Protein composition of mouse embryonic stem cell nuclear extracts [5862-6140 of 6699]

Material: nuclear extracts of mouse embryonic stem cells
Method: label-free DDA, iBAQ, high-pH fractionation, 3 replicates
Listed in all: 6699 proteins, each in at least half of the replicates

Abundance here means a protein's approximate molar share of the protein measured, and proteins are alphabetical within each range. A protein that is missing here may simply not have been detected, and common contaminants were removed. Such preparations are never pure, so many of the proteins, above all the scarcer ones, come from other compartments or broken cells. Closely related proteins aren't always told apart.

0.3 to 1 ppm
gene	name
Abcd1	ATP-binding cassette sub-family D member 1
Abhd16a	Phosphatidylserine lipase ABHD16A
Abr	Active breakpoint cluster region-related protein
Adgre5	Adhesion G protein-coupled receptor E5
Agrn	Agrin
Ahi1	Jouberin
Alad	Delta-aminolevulinic acid dehydratase
Alg1	Chitobiosyldiphosphodolichol beta-mannosyltransferase
Amacr	Alpha-methylacyl-CoA racemase
Ankrd26	Ankyrin repeat domain-containing protein 26
Ano6	Anoctamin-6
Anxa8	Annexin A8
Apmap	Adipocyte plasma membrane-associated protein
Appl1	DCC-interacting protein 13-alpha
Arfip1	Arfaptin-1
Arhgap32	Rho GTPase-activating protein 32
Arhgap42	Rho GTPase-activating protein 42
Arhgef3	Rho guanine nucleotide exchange factor 3
Arl13b	ADP-ribosylation factor-like protein 13B
Armt1	Damage-control phosphatase ARMT1
Atp9b	Probable phospholipid-transporting ATPase IIB
Auts2	Autism susceptibility gene 2 protein homolog
Bbs2	BBSome complex member BBS2
Bend5	BEN domain-containing protein 5
Birc6	Dual E2 ubiquitin-conjugating enzyme/E3 ubiquitin-protein ligase BIRC6
Bmal1	Basic helix-loop-helix ARNT-like protein 1
Brat1	Integrator complex assembly factor BRAT1
Btrc	F-box/WD repeat-containing protein 1A
C1galt1	Glycoprotein-N-acetylgalactosamine 3-beta-galactosyltransferase 1
C2cd3	C2 domain-containing protein 3
Cables2	CDK5 and ABL1 enzyme substrate 2
Cars2	Probable cysteine--tRNA ligase, mitochondrial
Cblb	E3 ubiquitin-protein ligase CBL-B
Cbr3	Carbonyl reductase [NADPH] 3
Cbs	Cystathionine beta-synthase
Ccdc106	Coiled-coil domain-containing protein 106
Ccdc117	Coiled-coil domain-containing protein 117
Ccnq	Cyclin-Q
Cdh2	Cadherin-2
Cdkl5	Cyclin-dependent kinase-like 5
Cep164	Centrosomal protein of 164 kDa
Cep295	Centrosomal protein of 295 kDa
Cep70	Centrosomal protein of 70 kDa
Cep83	Centrosomal protein of 83 kDa
Cep89	Centrosomal protein of 89 kDa
Cfap97	Cilia- and flagella-associated protein 97
Cib1	Calcium and integrin-binding protein 1
Cibar1	CBY1-interacting BAR domain-containing protein 1
Clgn	Calmegin
Clip2	CAP-Gly domain-containing linker protein 2
Clybl	Citramalyl-CoA lyase, mitochondrial
Cntrl	Centriolin
Cpne2	Copine-2
Cradd	Death domain-containing protein CRADD
Cry1	Cryptochrome-1
Crybg1	Crystallin beta-gamma domain containing 1
Csk	Tyrosine-protein kinase CSK
Cth	Cystathionine gamma-lyase
Ctps2	CTP synthase 2
Cyld	Ubiquitin carboxyl-terminal hydrolase CYLD
D17h6s53e	Uncharacterized protein C6orf47 homolog
Depdc1b	DEP domain-containing protein 1B
Deptor	DEP domain-containing mTOR-interacting protein
Dhx57	Putative ATP-dependent RNA helicase DHX57
Dync2i1	Cytoplasmic dynein 2 intermediate chain 1
E2f8	Transcription factor E2F8
Egln1	Egl nine homolog 1
Ehbp1	EH domain-binding protein 1
Eif4ebp2	Eukaryotic translation initiation factor 4E-binding protein 2
Eif5a2	Eukaryotic translation initiation factor 5A-2
Epb41l4a	Band 4.1-like protein 4A
Eppk1	Epiplakin
Ercc5	DNA excision repair protein ERCC-5
Eri2	ERI1 exoribonuclease 2
Esd	S-formylglutathione hydrolase
Etv3	ETS translocation variant 3
Exoc6	Exocyst complex component 6
Faim	Fas apoptotic inhibitory molecule 1
Fam117b	Protein FAM117B
Fancb	Fanconi anemia, complementation group B
Fancm	Fanconi anemia group M protein homolog
Fbxw7	F-box/WD repeat-containing protein 7
Fbxw8	F-box/WD repeat-containing protein 8
Fgfr1op2	FGFR1 oncogene partner 2 homolog
Fhod1	FH1/FH2 domain-containing protein 1
Fig4	Polyphosphoinositide phosphatase
Fosb	Protein FosB
Fzd7	Frizzled-7
Gapvd1	GTPase-activating protein and VPS9 domain-containing protein 1
Gata1	Erythroid transcription factor
Gdap2	Ganglioside-induced differentiation-associated protein 2
Gdi1	Rab GDP dissociation inhibitor alpha
Gm10778	Predicted gene 10778
Gna12	Guanine nucleotide-binding protein subunit alpha-12
Gpatch3	G patch domain-containing protein 3
Gstm5	Glutathione S-transferase Mu 5
Hbp1	HMG box-containing protein 1
Heatr6	HEAT repeat-containing protein 6
Heca	Hdc homolog, cell cycle regulator
Herpud1	Homocysteine-responsive endoplasmic reticulum-resident ubiquitin-like domain member 1 protein
Hgsnat	Heparan-alpha-glucosaminide N-acetyltransferase
Hif1a	Hypoxia-inducible factor 1-alpha
Hmbs	Porphobilinogen deaminase
Hmgcr	3-hydroxy-3-methylglutaryl-coenzyme A reductase
Hpcal1/Hpca	Hippocalcin-like protein 1
Hsf1	Heat shock factor protein 1
Hspa13	Heat shock 70 kDa protein 13
Hspa1l	Heat shock 70 kDa protein 1-like
Hycc2	Hyccin 2
Ifi35	Interferon-induced 35 kDa protein homolog
Ift80	Intraflagellar transport protein 80 homolog
Ift88	Intraflagellar transport protein 88 homolog
Impa1	Inositol monophosphatase 1
Ints6l	Integrator complex subunit 6-like
Isca1	Iron-sulfur cluster assembly 1 homolog, mitochondrial
Jmy	Junction-mediating and -regulatory protein
Kank1	KN motif and ankyrin repeat domains 1
Kcnk5	Potassium channel TASK2
Kctd9	BTB/POZ domain-containing protein KCTD9
Kit	Mast/stem cell growth factor receptor Kit
Klc3	Kinesin light chain 3
Klhdc10	Kelch domain-containing protein 10
Klhl22	Kelch-like protein 22
Kntc1	Kinetochore-associated protein 1
Lcmt2	tRNA wybutosine-synthesizing protein 4
Lig4	DNA ligase 4
Lmbrd1	Lysosomal cobalamin transport escort protein LMBD1
Lmf2	Lipase maturation factor 2
Lrrc8d	Volume-regulated anion channel subunit LRRC8D
Maged2	Melanoma-associated antigen D1
Magi3	Membrane-associated guanylate kinase, WW and PDZ domain-containing protein 3
Map2k6	Dual specificity mitogen-activated protein kinase kinase 6
Map3k1	Mitogen-activated protein kinase kinase kinase 1
Mapk9	Mitogen-activated protein kinase 9
Marchf7	E3 ubiquitin-protein ligase MARCHF7
Mb21d2	Nucleotidyltransferase MB21D2
Mboat7	Membrane-bound acylglycerophosphatidylinositol O-acyltransferase MBOAT7
Me1	NADP-dependent malic enzyme
Memo1	Protein MEMO1
Mettl1	tRNA (guanine-N(7)-)-methyltransferase
Mipep	Mitochondrial intermediate peptidase
Mon1b	Vacuolar fusion protein MON1 homolog B
Mrtfb	Myocardin-related transcription factor B
Msl3	MSL complex subunit 3
Mthfsd	Methenyltetrahydrofolate synthase domain-containing protein
Mtmr7	Phosphatidylinositol-3-phosphate phosphatase MTMR7
Mtrr	Methionine synthase reductase
N4bp1	NEDD4-binding protein 1
Neu3	Sialidase-3
Nf1	Neurofibromin
Nfe2l1	Endoplasmic reticulum membrane sensor NFE2L1
Nodal	Nodal
Nova1	RNA-binding protein Nova-1
Nsun6	tRNA (cytosine(72)-C(5))-methyltransferase NSUN6
Oat	Ornithine aminotransferase, mitochondrial
Ogfod1	Prolyl 3-hydroxylase OGFOD1
Pcnx3	Pecanex-like protein 3
Pdlim2	PDZ and LIM domain protein 2
Pdss2	All trans-polyprenyl-diphosphate synthase PDSS2
Pgk2	Phosphoglycerate kinase 2
Phf19	PHD finger protein 19
Pierce1	Piercer of microtubule wall 1 protein
Pip4k2a	Phosphatidylinositol 5-phosphate 4-kinase type-2 alpha
Pitpna	Phosphatidylinositol transfer protein alpha isoform
Pkd2	Polycystin-2
Pkn3	Serine/threonine-protein kinase N3
Pkp3	Plakophilin-3
Plod2	Procollagen-lysine,2-oxoglutarate 5-dioxygenase 2
Plxnb2	Plexin-B2
Pnma5	Paraneoplastic antigen-like protein 5
Polm	DNA-directed DNA/RNA polymerase mu
Ppm1f	Protein phosphatase 1F
Ppp6c	Serine/threonine-protein phosphatase 6 catalytic subunit
Ppp6r1	Serine/threonine-protein phosphatase 6 regulatory subunit 1
Prag1	Inactive tyrosine-protein kinase PRAG1
Prkab1	5'-AMP-activated protein kinase subunit beta-1
Prrg4	Transmembrane gamma-carboxyglutamic acid protein 4
Prx	Periaxin
Ptpn12	Tyrosine-protein phosphatase non-receptor type 12
Ptpn13	Tyrosine-protein phosphatase non-receptor type 13
Ptprg	Receptor-type tyrosine-protein phosphatase gamma
Rab11fip4	Rab11 family-interacting protein 4
Rabgap1	Rab GTPase-activating protein 1
Rabggta	Geranylgeranyl transferase type-2 subunit alpha
Rad51b	DNA repair protein RAD51 homolog 2
Ralgapa1	Ral GTPase-activating protein subunit alpha-1
Rasal1	RasGAP-activating-like protein 1
Rbmx	RNA-binding motif protein, X chromosome
Rfwd3	E3 ubiquitin-protein ligase RFWD3
Rilpl1	RILP-like protein 1
Rnf17	RING finger protein 17
Rnf181	E3 ubiquitin-protein ligase RNF181
Rnf213	E3 ubiquitin-protein ligase RNF213
Rnf26	E3 ubiquitin-protein ligase RNF26
Rpgrip1l	Protein fantom
Rps6kb1	Ribosomal protein S6 kinase beta-1
Rsl1	Regulator of sex limited protein 1
Rsrp1	Arginine/serine-rich protein 1
Rtn4ip1	NAD(P)H oxidoreductase RTN4IP1, mitochondrial
Rufy2	RUN and FYVE domain-containing protein 2
Saraf	Store-operated calcium entry-associated regulatory factor
Sclt1	Sodium channel and clathrin linker 1
Scmh1	Polycomb protein SCMH1
Septin10	Septin-10
Serac1	Protein SERAC1
Sh3glb1	Endophilin-B1
Sigirr	Single Ig IL-1-related receptor
Sike1	Suppressor of IKBKE 1
Sipa1	Signal-induced proliferation-associated protein 1
Ski	Ski oncogene
Slc38a1	Sodium-coupled neutral amino acid symporter 1
Slk	STE20-like serine/threonine-protein kinase
Snx30	Sorting nexin-30
Sort1	Sortilin
Spata2	Spermatogenesis-associated protein 2
St14	Suppressor of tumorigenicity 14 protein homolog
Stk11ip	Serine/threonine-protein kinase 11-interacting protein
Stmn2	Stathmin-2
Styxl2	Serine/threonine/tyrosine-interacting-like protein 2
Swt1	Transcriptional protein SWT1
Syk	Tyrosine-protein kinase SYK
Tbcd	Tubulin-specific chaperone D
Tead4	Transcriptional enhancer factor TEF-3
Tmc6	Transmembrane channel-like protein 6
Tmem181a	Transmembrane protein 181A
Tmem51	Transmembrane protein 51
Tmem87b	Transmembrane protein 87B
Tnfaip1	BTB/POZ domain-containing adapter for CUL3-mediated RhoA degradation protein 2
Tnfrsf10b	Tumor necrosis factor receptor superfamily member 10B
Tnks	Poly [ADP-ribose] polymerase tankyrase-1
Togaram1	TOG array regulator of axonemal microtubules protein 1
Trak1	Trafficking kinesin-binding protein 1
Trappc11	Trafficking protein particle complex subunit 11
Trim11	E3 ubiquitin-protein ligase TRIM11
Trim21	E3 ubiquitin-protein ligase TRIM21
Trim3	Tripartite motif-containing protein 3
Trim8	E3 ubiquitin-protein ligase TRIM8
Trmt5	tRNA (guanine(37)-N(1))-methyltransferase
Tsc22d2	TSC22 domain family protein 2
Ttc17	Tetratricopeptide repeat protein 17
Tti2	TELO2-interacting protein 2
Tube1	Tubulin epsilon chain
Tubgcp5	Gamma-tubulin complex component 5
Uba5	Ubiquitin-like modifier-activating enzyme 5
Ube2t	Ubiquitin-conjugating enzyme E2 T
Ubox5	RING finger protein 37
Ubxn6	UBX domain-containing protein 6
Urod	Uroporphyrinogen decarboxylase
Uspl1	SUMO-specific isopeptidase USPL1
Vps13b	Intermembrane lipid transfer protein VPS13B
Wdr4	tRNA (guanine-N(7)-)-methyltransferase non-catalytic subunit WDR4
Wdr91	WD repeat-containing protein 91
Wnk1	Serine/threonine-protein kinase WNK1
Xbp1	X-box-binding protein 1
Zbed4	Zinc finger BED domain-containing protein 4
Zcchc4	rRNA N(6)-adenosine-methyltransferase ZCCHC4
Zfp101	Zinc finger protein 101
Zfp13	Transcriptional repressor Rhit
Zfp160	Zinc finger protein 160
Zfp189	Zinc finger protein 189
Zfp236	Zinc finger protein 236
Zfp26	Zinc finger protein 26
Zfp286	Zinc finger protein 286
Zfp397	Zinc finger protein 397
Zfp623	Brain specific protein 5
Zfp65	Zfp71-rs1 protein
Zfp729b	AA987161 protein
Zfp759	Regulator of sex-limitation candidate 8
Zfp867	Zinc finger protein 867
Zfp934	Zinc finger protein 934
Zfp968	Zinc finger protein 966
Zfp975	Predicted gene, EG434179
Zfp977	Zinc finger protein 977
Zkscan1	Zinc finger protein with KRAB and SCAN domains 1
Zkscan5	Zinc finger protein with KRAB and SCAN domains 5
Znf277	Zinc finger protein 277
Znf354c	Zinc finger protein 354C
Znf524	Zinc finger protein 524
Zscan22	Zinc finger and SCAN domain containing 22